EIF4B3 Eukaryotic translation initiation factor 4B3 in Arabidopsis thaliana

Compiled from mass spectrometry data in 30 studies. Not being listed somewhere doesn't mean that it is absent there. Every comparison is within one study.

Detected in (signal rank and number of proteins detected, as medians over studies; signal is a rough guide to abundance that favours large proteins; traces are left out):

* embryo — #480 of 1900 (1 study)
* whole plant — #1400 of 4900 (3 studies, 710 to 1900)
* seedling — #1700 of 4600 (12 studies, middle half 1400 to 2300)
* leaf — #1400 of 3100 (4 studies, 820 to 2200)
* mature pollen — #2000 of 3700 (1 study)
* rosette — #2100 of 4000 (2 studies, 1100 to 3200)
* seed — #4300 of 7800 (1 study)
* root — #3900 of 6200 (2 studies, 2600 to 5200)

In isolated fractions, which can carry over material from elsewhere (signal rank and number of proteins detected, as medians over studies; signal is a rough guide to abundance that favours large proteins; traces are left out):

* germinating seed, heat-stable proteome — #110 of 490 (1 study)
* seedling, heat-stable proteome — #170 of 650 (1 study)

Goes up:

* Arabidopsis thaliana suspension cell cultures; phosphate vs phosphate-starved: 2.1x (n=4)
* rosette leaves of Arabidopsis thaliana Col-0 plants; combined high light and chilling stress (72 h) vs control conditions, in Col-0: 4x (n=3)
* seeds of Arabidopsis thaliana Col-0; 26 h vs 6 h after imbibition: 3.1x (n=3)

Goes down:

* 15-day-old Arabidopsis thaliana Col-0 seedlings grown on MS agar with 1% sucrose; cycloheximide (24 h) vs no cycloheximide (24 h), wild type: 1.6x (n=5)
* whole Arabidopsis thaliana plants; var1-1 mutant vs wild type, under cold stress at 12 °C: 5.6x (n=3)
* Arabidopsis thaliana Col-0 plants; carbon starvation vs control with carbon: 3.7x (n=4)
* Arabidopsis thaliana Col-0 plants; nitrogen starvation vs control with nitrogen: 3x (n=4)
* Arabidopsis thaliana plants; carbon starvation vs control with carbon, in atg5 knockout: 4.9x (n=4)
* Arabidopsis thaliana plants; nitrogen starvation vs control with nitrogen, in atg5 knockout: 7.1x (n=4); this study has 4 more such comparisons

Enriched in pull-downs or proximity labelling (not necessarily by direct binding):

* oligo(dT) RNA interactome capture pull-downs from leaves of mature Arabidopsis thaliana Col-0 plants; UV crosslinked vs non-crosslinked oligo(dT) capture: quantified only in UV crosslinked (n=4)

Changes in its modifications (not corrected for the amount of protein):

* S234 phosphorylation (Q9SZP8): Arabidopsis thaliana suspension cell cultures; phosphate vs phosphate-starved: quantified only in phosphate (n=4)